**IGSF9 (Protein turtle homolog A), Homo sapiens [Q9P2J2]**

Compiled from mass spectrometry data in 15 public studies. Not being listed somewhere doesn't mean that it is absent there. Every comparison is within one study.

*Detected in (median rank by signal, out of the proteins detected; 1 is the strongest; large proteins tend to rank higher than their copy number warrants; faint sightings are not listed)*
heart	#1800 of 4200 (1 study)
iPSC-derived retinal pigment epithelium	#3300 of 7600 (1 study)
colon organoids	#3400 of 6800 (1 study)
COR-L24 cells	#4400 of 8500 (1 study)
D283 Med cells	#4800 of 9600 (1 study)
Caco-2 cells	#3500 of 5200 (1 study)
KCNR cells	#5100 of 8700 (1 study)
Mast97 cells	#5200 of 8700 (1 study)
SH-SY5Y cells	#5300 of 8700 (1 study)
MAST109 cells	#5800 of 8700 (1 study)
prostate cancer cells	#6500 of 9600 (1 study)

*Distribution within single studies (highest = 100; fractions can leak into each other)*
LCC2 cells 100, HCC70 cells 56, MCF7 cells 53, HCC1937 cells 42, down to SK-BR-3 cells 32
HCC1599 cells 100, MDA-MB-453 cells 78, HCC2157 cells 64, SUM185PE cells 50, down to MDA-MB-231 cells 24
COR-L24 cells 100, SU.86.86 cells 3, KYSE-270 cells 2

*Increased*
squamous cell carcinoma vs adenocarcinoma, in early-stage non-small cell lung cancer tumours: 1.6x (n=32)
large cell neuroendocrine carcinoma vs adenocarcinoma, in early-stage non-small cell lung cancer tumours: 1.8x (n=10)

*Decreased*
long-term estrogen-deprived (LTED) vs parental, both serum-starved and unstimulated, in human MCF7 breast cancer cells: quantified only in parental 0 min (n=3)
acidic pH 6.4 vs pH 7.4, both in hypoxia, in human SW1222 colorectal cancer cells: 2x (n=3)

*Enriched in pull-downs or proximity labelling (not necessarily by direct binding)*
PLK1-3HA pull-down vs control pull-down, in anti-HA pull-downs from human cultured cells arrested in mitosis with nocodazole and treated with BI-2536: quantified only in PLK1-3HA (n=6)

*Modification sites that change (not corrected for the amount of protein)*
S782 phosphorylation (Q9P2J2): 10% serum (10 min) vs untreated, in human HaCaT cells: 5.2x lower (n=4)
S809 phosphorylation (Q9P2J2): 10% serum (10 min) vs untreated, in human HaCaT cells: 1.6x lower (n=4)
S809 phosphorylation (Q9P2J2): tamoxifen-resistant (TAMR) vs parental, both serum-starved and unstimulated, in human MCF7 breast cancer cells: 8.6x lower (n=3)